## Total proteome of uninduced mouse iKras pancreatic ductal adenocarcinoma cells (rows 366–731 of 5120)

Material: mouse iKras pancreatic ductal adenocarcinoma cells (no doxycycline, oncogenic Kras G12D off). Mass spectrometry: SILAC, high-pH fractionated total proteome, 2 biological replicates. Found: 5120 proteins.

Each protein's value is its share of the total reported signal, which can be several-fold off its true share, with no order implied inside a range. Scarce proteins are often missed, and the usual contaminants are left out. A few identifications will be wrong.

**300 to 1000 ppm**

| Gene | Name |
| --- | --- |
| Acaca | Acetyl-CoA carboxylase 1 |
| Acat2 | Acetyl-CoA acetyltransferase, cytosolic |
| Acot9/Acot10 | Acyl-coenzyme A thioesterase 9, mitochondrial |
| Actr1a | Alpha-centractin |
| Adh5 | Alcohol dehydrogenase class-3 |
| Adss2 | Adenylosuccinate synthetase isozyme 2 |
| Ahsa1 | Activator of 90 kDa heat shock protein ATPase homolog 1 |
| Aifm1 | Apoptosis-inducing factor 1, mitochondrial |
| Akr1b8 | Aldose reductase-related protein 2 |
| Aldh18a1 | Delta-1-pyrroline-5-carboxylate synthase |
| Apex1 | DNA repair nuclease/redox regulator APEX1 |
| Aprt | Adenine phosphoribosyltransferase |
| Arhgap1 | Rho GTPase-activating protein 1 |
| Arpc4 | Actin-related protein 2/3 complex subunit 4 |
| Asb6 | Ankyrin repeat and SOCS box protein 6 |
| Atp5f1c | ATP synthase F(1) complex subunit gamma, mitochondrial |
| Atp5po | ATP synthase peripheral stalk subunit OSCP, mitochondrial |
| Atp6v1a | V-type proton ATPase catalytic subunit A |
| Atp6v1b2 | V-type proton ATPase subunit B, brain isoform |
| Btf3 | Transcription factor BTF3 |
| C1qbp | Complement component 1 Q subcomponent-binding protein, mitochondrial |
| Capg | Macrophage-capping protein |
| Cdc42 | Cell division control protein 42 homolog |
| Ckb | Creatine kinase B-type |
| Clic4 | Chloride intracellular channel protein 4 |
| Copb2 | Coatomer subunit beta' |
| Cotl1 | Coactosin-like protein |
| Cox5a | Cytochrome c oxidase subunit 5A, mitochondrial |
| Crip1 | Cysteine-rich protein 1 |
| Csde1 | Cold shock domain-containing protein E1 |
| Ctps1 | CTP synthase 1 |
| Ctsd | Cathepsin D |
| Cttn | Src substrate cortactin |
| Dctn1 | Dynactin subunit 1 |
| Dctn2 | Dynactin subunit 2 |
| Dhx15 | ATP-dependent RNA helicase DHX15 |
| Dnm1l | Dynamin-1-like protein |
| Ehd1 | EH domain-containing protein 1 |
| Eif1 | Eukaryotic translation initiation factor 1 |
| Eif2s1 | Eukaryotic translation initiation factor 2 subunit 1 |
| Eif3d | Eukaryotic translation initiation factor 3 subunit D |
| Eif3e | Eukaryotic translation initiation factor 3 subunit E |
| Eif3f | Eukaryotic translation initiation factor 3 subunit F |
| Eif3i | Eukaryotic translation initiation factor 3 subunit I |
| Eif3l | Eukaryotic translation initiation factor 3 subunit L |
| Eif4a3 | Eukaryotic initiation factor 4A-III |
| Epb41l2 | Band 4.1-like protein 2 |
| Etf1 | Eukaryotic peptide chain release factor subunit 1 |
| Etfa | Electron transfer flavoprotein subunit alpha, mitochondrial |
| Farsa | Phenylalanine--tRNA ligase alpha subunit |
| Fkbp1a | Peptidyl-prolyl cis-trans isomerase FKBP1A |
| Fkbp4 | Peptidyl-prolyl cis-trans isomerase FKBP4 |
| G3bp1 | Ras GTPase-activating protein-binding protein 1 |
| G6pdx | Glucose-6-phosphate 1-dehydrogenase X |
| Gart | Trifunctional purine biosynthetic protein adenosine-3 |
| Gcn1 | Stalled ribosome sensor GCN1 |
| Gmps | GMP synthase [glutamine-hydrolyzing] |
| Gnai2 | Guanine nucleotide-binding protein G(i) subunit alpha-2 |
| Gspt1 | Eukaryotic peptide chain release factor GTP-binding subunit ERF3A |
| Gstp1/Gstp2 | Glutathione S-transferase P 1 |
| H2az2/H2az1 | Histone H2A.V |
| H3-3a/H3-5 | Histone H3.3 |
| Hars1 | Histidine--tRNA ligase, cytoplasmic |
| Hint1 | Adenosine 5'-monophosphoramidase HINT1 |
| Hspa4l | Heat shock 70 kDa protein 4L |
| Ide | Insulin-degrading enzyme |
| Impa1 | Inositol monophosphatase 1 |
| Ipo5 | Importin-5 |
| Ipo7 | Importin-7 |
| Itga3 | Integrin alpha-3 |
| Itgb1 | Integrin beta-1 |
| Kars1 | Lysine--tRNA ligase |
| Khsrp | Far upstream element-binding protein 2 |
| Krt20 | Keratin, type I cytoskeletal 20 |
| Lap3 | Cytosol aminopeptidase |
| Lgals4 | Galectin-4 |
| Lgals9 | Galectin-9 |
| Lmnb1 | Lamin-B1 |
| Lpp | Lipoma-preferred partner homolog |
| Lta4h | Leukotriene A-4 hydrolase |
| Mapk3 | Mitogen-activated protein kinase 3 |
| Mapre1 | Microtubule-associated protein RP/EB family member 1 |
| Mcm4 | DNA replication licensing factor MCM4 |
| Mcm6 | DNA replication licensing factor MCM6 |
| Mcm7 | DNA replication licensing factor MCM7 |
| Mif | Macrophage migration inhibitory factor |
| Mtap | S-methyl-5'-thioadenosine phosphorylase |
| Mthfd1 | C-1-tetrahydrofolate synthase, cytoplasmic |
| Mthfd1l | Monofunctional C1-tetrahydrofolate synthase, mitochondrial |
| Myo18a | Unconventional myosin-XVIIIa |
| Myo6 | Unconventional myosin-VI |
| Napa | Alpha-soluble NSF attachment protein |
| Ncam1 | Neural cell adhesion molecule 1 |
| Nedd4 | E3 ubiquitin-protein ligase NEDD4 |
| Nes | Nestin |
| Nherf1 | Na(+)/H(+) exchange regulatory cofactor NHE-RF1 |
| Niban2 | Protein Niban 2 |
| Oat | Ornithine aminotransferase, mitochondrial |
| Ogdh | 2-oxoglutarate dehydrogenase complex component E1 |
| Otub1 | Ubiquitin thioesterase OTUB1 |
| Pafah1b1 | Platelet-activating factor acetylhydrolase IB subunit beta |
| Pcbp2 | Poly(rC)-binding protein 2 |
| Pdcd6ip | Programmed cell death 6-interacting protein |
| Pdia6 | Protein disulfide-isomerase A6 |
| Pdzrn3 | E3 ubiquitin-protein ligase PDZRN3 |
| Pea15 | Astrocytic phosphoprotein PEA-15 |
| Pfdn5 | Prefoldin subunit 5 |
| Ppid | Peptidyl-prolyl cis-trans isomerase D |
| Ppp2ca | Serine/threonine-protein phosphatase 2A catalytic subunit alpha isoform |
| Prdx3 | Thioredoxin-dependent peroxide reductase, mitochondrial |
| Prdx5 | Peroxiredoxin-5, mitochondrial |
| Prpf8 | Pre-mRNA-processing-splicing factor 8 |
| Psma2 | Proteasome subunit alpha type-2 |
| Psma4 | Proteasome subunit alpha type-4 |
| Psma6 | Proteasome subunit alpha type-6 |
| Psmb1 | Proteasome subunit beta type-1 |
| Psmb3 | Proteasome subunit beta type-3 |
| Psmb5 | Proteasome subunit beta type-5 |
| Psmb6 | Proteasome subunit beta type-6 |
| Psmc1 | 26S proteasome regulatory subunit 4 |
| Psmc2 | 26S proteasome regulatory subunit 7 |
| Psmc4 | 26S proteasome regulatory subunit 6B |
| Psmc5 | 26S proteasome regulatory subunit 8 |
| Psmd12 | 26S proteasome non-ATPase regulatory subunit 12 |
| Psmd4 | 26S proteasome non-ATPase regulatory subunit 4 |
| Psmd8 | 26S proteasome non-ATPase regulatory subunit 8 |
| Psme2 | Proteasome activator complex subunit 2 |
| Pycr2 | Pyrroline-5-carboxylate reductase 2 |
| Pygb | Glycogen phosphorylase, brain form |
| Qars1 | Glutamine--tRNA ligase |
| Rab11b/Rab11a | Ras-related protein Rab-11B |
| Ranbp1 | Ran-specific GTPase-activating protein |
| Rbbp4 | Histone-binding protein RBBP4 |
| Rhoa | Transforming protein RhoA |
| Rpl10/Rpl10l | Large ribosomal subunit protein uL16 |
| Rpl18a | Large ribosomal subunit protein eL20 |
| Rpl21 | Large ribosomal subunit protein eL21 |
| Rpl22 | Large ribosomal subunit protein eL22 |
| Rpl23a | Large ribosomal subunit protein uL23 |
| Rpl32 | Large ribosomal subunit protein eL32 |
| Rpl8 | Large ribosomal subunit protein uL2 |
| Rps15a | Small ribosomal subunit protein uS8 |
| Rps18 | Small ribosomal subunit protein uS13 |
| Rps19 | Small ribosomal subunit protein eS19 |
| Rps25 | Small ribosomal subunit protein eS25 |
| Rps27a | Ubiquitin-ribosomal protein eS31 fusion protein |
| Rps28 | Small ribosomal subunit protein eS28 |
| Rps6 | Small ribosomal subunit protein eS6 |
| RTRAF | RNA transcription, translation and transport factor protein |
| Ruvbl1 | RuvB-like 1 |
| Ruvbl2 | RuvB-like 2 |
| S100a10 | Protein S100-A10 |
| Sae1 | SUMO-activating enzyme subunit 1 |
| Sec31a | Protein transport protein Sec31A |
| Septin11 | Septin-11 |
| Septin7 | Septin-7 |
| Septin9 | Septin-9 |
| Serpinb6b | NK13 |
| Sf3b3 | Splicing factor 3B subunit 3 |
| Spr | Sepiapterin reductase |
| Ssb | Lupus La protein homolog |
| Strap | Serine-threonine kinase receptor-associated protein |
| Taldo1 | Transaldolase |
| Tjp1 | Tight junction protein 1 |
| Tjp2 | Tight junction protein 2 |
| Tnpo1 | Transportin-1 |
| Tpp2 | Tripeptidyl-peptidase 2 |
| Ttll12 | Tubulin--tyrosine ligase-like protein 12 |
| Tuba4a | Tubulin alpha-4A chain |
| Tubb2b | Tubulin beta-2B chain |
| Twf1 | Twinfilin-1 |
| Txnl1 | Thioredoxin-like protein 1 |
| U2af2 | Splicing factor U2AF 65 kDa subunit |
| Ube2l3 | Ubiquitin-conjugating enzyme E2 L3 |
| Usp9x | Ubiquitin carboxyl-terminal hydrolase 9X |
| Wars1 | Tryptophan--tRNA ligase, cytoplasmic |
| Wdr74 | WD repeat-containing protein 74 |
| Ywhab | 14-3-3 protein beta/alpha |
| Ywhag | 14-3-3 protein gamma |

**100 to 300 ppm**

| Gene | Description |
| --- | --- |
| Abce1 | ATP-binding cassette sub-family E member 1 |
| Acaa1a/Acaa1b | 3-ketoacyl-CoA thiolase A, peroxisomal |
| Acaa2 | 3-ketoacyl-CoA thiolase, mitochondrial |
| Acadm | Medium-chain specific acyl-CoA dehydrogenase, mitochondrial |
| Acadvl | Very long-chain specific acyl-CoA dehydrogenase, mitochondrial |
| Aco1 | Cytoplasmic aconitate hydratase |
| Acot7 | Cytosolic acyl coenzyme A thioester hydrolase |
| Actl6a | Actin-like protein 6A |
| Adk | Adenosine kinase |
| Adsl | Adenylosuccinate lyase |
| Ahcyl1 | S-adenosylhomocysteine hydrolase-like protein 1 |
| Aimp1 | Aminoacyl tRNA synthase complex-interacting multifunctional protein 1 |
| Ak2 | Adenylate kinase 2, mitochondrial |
| Aldh9a1 | 4-trimethylaminobutyraldehyde dehydrogenase |
| Anp32a | Acidic leucine-rich nuclear phosphoprotein 32 family member A |
| Anp32e | Acidic leucine-rich nuclear phosphoprotein 32 family member E |
| Anxa13 | Annexin A13 |
| Anxa7 | Annexin A7 |
| Ap1b1 | AP-1 complex subunit beta-1 |
| Apeh | Acylamino-acid-releasing enzyme |
| Api5 | Apoptosis inhibitor 5 |
| Arcn1 | Coatomer subunit delta |
| Arpc5 | Actin-related protein 2/3 complex subunit 5 |
| Asns | Asparagine synthetase [glutamine-hydrolyzing] |
| Atp5pd | ATP synthase peripheral stalk subunit d, mitochondrial |
| Bzw1 | eIF5-mimic protein 2 |
| Calu | Calumenin |
| Capza1 | F-actin-capping protein subunit alpha-1 |
| Capza2 | F-actin-capping protein subunit alpha-2 |
| Cars1 | Cysteine--tRNA ligase, cytoplasmic |
| Casp3 | Caspase-3 |
| Cavin1 | Caveolae-associated protein 1 |
| Cmpk1 | UMP-CMP kinase |
| Cndp2 | Cytosolic non-specific dipeptidase |
| Cnn2 | Calponin-2 |
| Cnpy2 | Protein canopy homolog 2 |
| Cops2 | COP9 signalosome complex subunit 2 |
| Cops4 | COP9 signalosome complex subunit 4 |
| Coro1b | Coronin-1B |
| Cox6b1 | Cytochrome c oxidase subunit 6B1 |
| Ctsb | Cathepsin B |
| Cyb5a | Cytochrome b5 |
| Cyfip1 | Cytoplasmic FMR1-interacting protein 1 |
| Dazap1 | DAZ-associated protein 1 |
| Ddt | D-dopachrome decarboxylase |
| Ddx21 | Nucleolar RNA helicase 2 |
| Dld | Dihydrolipoyl dehydrogenase, mitochondrial |
| Dlst | Dihydrolipoyllysine-residue succinyltransferase component of 2-oxoglutarate dehydrogenase complex, mitochondrial |
| Dnaja1 | DnaJ homolog subfamily A member 1 |
| Dnajc13 | DnaJ heat shock protein family (Hsp40) member C13 |
| Dnm2 | Dynamin-2 |
| Dync1i2 | Cytoplasmic dynein 1 intermediate chain 2 |
| Edc4 | Enhancer of mRNA-decapping protein 4 |
| Eif1ax | Eukaryotic translation initiation factor 1A, X-chromosomal |
| Eif4b | Eukaryotic translation initiation factor 4B |
| Eif4e | Eukaryotic translation initiation factor 4E |
| Eif5 | Eukaryotic translation initiation factor 5 |
| Eif5b | Eukaryotic translation initiation factor 5B |
| Elavl1 | ELAV-like protein 1 |
| Eno3 | Beta-enolase |
| Eppk1 | Epiplakin |
| Etfb | Electron transfer flavoprotein subunit beta |
| Farsb | Phenylalanine--tRNA ligase beta subunit |
| Fblim1 | Filamin-binding LIM protein 1 |
| Fbln2 | Fibulin-2 |
| Fxr1 | RNA-binding protein FXR1 |
| Gdi1 | Rab GDP dissociation inhibitor alpha |
| Gfpt1 | Glutamine--fructose-6-phosphate aminotransferase [isomerizing] 1 |
| Glrx3 | Glutaredoxin-3 |
| Gnb1 | Guanine nucleotide-binding protein G(I)/G(S)/G(T) subunit beta-1 |
| Gnpda1 | Glucosamine-6-phosphate deaminase 1 |
| Gsdmd | Gasdermin-D |
| Gss | Glutathione synthetase |
| Gsta4 | Glutathione S-transferase A4 |
| Hadh | Hydroxyacyl-coenzyme A dehydrogenase, mitochondrial |
| Hnrnpul2 | Heterogeneous nuclear ribonucleoprotein U-like protein 2 |
| Hspb1 | Heat shock protein beta-1 |
| Huwe1 | E3 ubiquitin-protein ligase HUWE1 |
| Hyou1 | Hypoxia up-regulated protein 1 |
| Idh3a | Isocitrate dehydrogenase [NAD] subunit alpha, mitochondrial |
| Idi1 | Isopentenyl-diphosphate Delta-isomerase 1 |
| Ilf2 | Interleukin enhancer-binding factor 2 |
| Immt | MICOS complex subunit Mic60 |
| Khdrbs1 | KH domain-containing, RNA-binding, signal transduction-associated protein 1 |
| Kiaa1671 | Uncharacterized protein KIAA1671 |
| Kpna4 | Importin subunit alpha-3 |
| Lama5 | Laminin subunit alpha-5 |
| Lasp1 | LIM and SH3 domain protein 1 |
| Lima1 | LIM domain and actin-binding protein 1 |
| Lmo7 | LIM domain only 7 |
| Mapk1 | Mitogen-activated protein kinase 1 |
| Marcks | Myristoylated alanine-rich C-kinase substrate |
| Mcm2 | DNA replication licensing factor MCM2 |
| Mcm5 | DNA replication licensing factor MCM5 |
| Mcu | Calcium uniporter protein, mitochondrial |
| Me2 | NAD-dependent malic enzyme, mitochondrial |
| Mtpn | Myotrophin |
| Myef2 | Myelin expression factor 2 |
| Myg1 | MYG1 exonuclease |
| Naa15 | N-alpha-acetyltransferase 15, NatA auxiliary subunit |
| Nap1l1 | Nucleosome assembly protein 1-like 1 |
| Ncbp1 | Nuclear cap-binding protein subunit 1 |
| Ndrg1 | Protein NDRG1 |
| Ndufa10 | NADH dehydrogenase [ubiquinone] 1 alpha subcomplex subunit 10, mitochondrial |
| Nme1 | Nucleoside diphosphate kinase A |
| Nono | Non-POU domain-containing octamer-binding protein |
| Nt5c2 | Cytosolic purine 5'-nucleotidase |
| Nucb1 | Nucleobindin-1 |
| Nudc | Nuclear migration protein nudC |
| Nup155 | Nuclear pore complex protein Nup155 |
| Oxct1 | Succinyl-CoA:3-ketoacid coenzyme A transferase 1, mitochondrial |
| Pacsin2 | Protein kinase C and casein kinase substrate in neurons protein 2 |
| Pafah1b2 | Platelet-activating factor acetylhydrolase IB subunit alpha2 |
| Pafah1b3 | Platelet-activating factor acetylhydrolase IB subunit alpha1 |
| Pak2 | Serine/threonine-protein kinase PAK 2 |
| Park7 | Parkinson disease protein 7 homolog |
| Pck2 | Phosphoenolpyruvate carboxykinase [GTP], mitochondrial |
| Pdhb | Pyruvate dehydrogenase E1 component subunit beta, mitochondrial |
| Pdia4 | Protein disulfide-isomerase A4 |
| Pdlim7 | PDZ and LIM domain protein 7 |
| Pelo | Protein pelota homolog |
| Pfas | Phosphoribosylformylglycinamidine synthase |
| Pfkl | ATP-dependent 6-phosphofructokinase, liver type |
| Pfkm | ATP-dependent 6-phosphofructokinase, muscle type |
| Pitrm1 | Presequence protease, mitochondrial |
| Prps1 | Ribose-phosphate pyrophosphokinase 1 |
| Psma3 | Proteasome subunit alpha type-3 |
| Psmb2 | Proteasome subunit beta type-2 |
| Psmb4 | Proteasome subunit beta type-4 |
| Psmd13 | 26S proteasome non-ATPase regulatory subunit 13 |
| Psmd5 | 26S proteasome non-ATPase regulatory subunit 5 |
| Psmd6 | 26S proteasome non-ATPase regulatory subunit 6 |
| Ptges3 | Prostaglandin E synthase 3 |
| Puf60 | Poly(U)-binding-splicing factor PUF60 |
| Rab1a | small monomeric GTPase |
| Ranbp2 | E3 SUMO-protein ligase RanBP2 |
| Rangap1 | Ran GTPase-activating protein 1 |
| Rpl11 | Large ribosomal subunit protein uL5 |
| Rpl22l1 | Ribosomal protein eL22-like 1 |
| Rpl23 | Large ribosomal subunit protein uL14 |
| Rpl38 | Large ribosomal subunit protein eL38 |
| Rps14 | Small ribosomal subunit protein uS11 |
| Rps15 | Small ribosomal subunit protein uS19 |
| Rps23 | Small ribosomal subunit protein uS12 |
| Rtcb | RNA-splicing ligase RtcB homolog |
| S100a6 | Protein S100-A6 |
| Samhd1 | Deoxynucleoside triphosphate triphosphohydrolase SAMHD1 |
| Sec23b | Protein transport protein Sec23B |
| Serbp1 | SERPINE1 mRNA-binding protein 1 |
| Sf1 | Splicing factor 1 |
| Sh3bgrl | Adapter Sh3bgrl |
| Slc25a24 | Mitochondrial adenyl nucleotide antiporter SLC25A24 |
| Slc25a3 | Solute carrier family 25 member 3 |
| Smc3 | Structural maintenance of chromosomes protein 3 |
| Smchd1 | Structural maintenance of chromosomes flexible hinge domain-containing protein 1 |
| Snrpd1 | Small nuclear ribonucleoprotein Sm D1 |
| Snrpd3 | Small nuclear ribonucleoprotein Sm D3 |
| Srm | Spermidine synthase |
| Srsf1 | Serine/arginine-rich splicing factor 1 |
| Stmn1 | Stathmin |
| Tes | Testin |
| Thop1 | Thimet oligopeptidase |
| Tmod3 | Tropomodulin-3 |
| Tmpo | Lamina-associated polypeptide 2, isoforms alpha/zeta |
| Tnks1bp1 | 182 kDa tankyrase-1-binding protein |
| Tpd52 | Tumor protein D52 |
| Tpr | Nucleoprotein TPR |
| Tra2b | Transformer-2 protein homolog beta |
| Tspan8 | Tetraspanin-8 |
| Tuba1c | Tubulin alpha-1C chain |
| Tubb6 | Tubulin beta-6 chain |
| Txnrd1 | Thioredoxin reductase 1, cytoplasmic |
| U2surp | U2 snRNP-associated SURP motif-containing protein |
| Uba2 | SUMO-activating enzyme subunit 2 |
| Ubap2l | Ubiquitin-associated protein 2-like |
| Ube2i | SUMO-conjugating enzyme UBC9 |
| Ube2k | Ubiquitin-conjugating enzyme E2 K |
| Ube2n | Ubiquitin-conjugating enzyme E2 N |
| Uggt1 | UDP-glucose:glycoprotein glucosyltransferase 1 |
| Umps | Uridine 5'-monophosphate synthase |
| Upf1 | Regulator of nonsense transcripts 1 |
| Uqcrc2 | Cytochrome b-c1 complex subunit 2, mitochondrial |
| Uso1 | General vesicular transport factor p115 |
| Usp14 | Ubiquitin carboxyl-terminal hydrolase 14 |
| Utrn | Utrophin |
| Vdac2 | Non-selective voltage-gated ion channel VDAC2 |
| Xpnpep1 | Xaa-Pro aminopeptidase 1 |